Title: Probable diphthine methyl ester synthase (At4g31790) in Arabidopsis thaliana

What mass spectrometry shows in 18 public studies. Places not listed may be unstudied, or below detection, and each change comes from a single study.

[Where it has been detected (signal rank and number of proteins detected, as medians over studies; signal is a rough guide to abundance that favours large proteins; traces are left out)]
whole plant	rank 1800 of 7700 (2 studies, 1100 to 2500)
seedling	rank 2500 of 5800 (7 studies, 1700 to 3700)
cultured cells	rank 2700 of 5100 (2 studies, 1800 to 3600)
root	rank 3300 of 6200 (4 studies, 2600 to 4700)
seed	rank 3800 of 7800 (1 study)
cell suspension culture	rank 3000 of 4800 (1 study)

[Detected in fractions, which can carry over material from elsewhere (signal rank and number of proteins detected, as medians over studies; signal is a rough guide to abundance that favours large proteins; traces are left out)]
cell suspension culture, soluble fraction	rank 1100 of 6000 (1 study)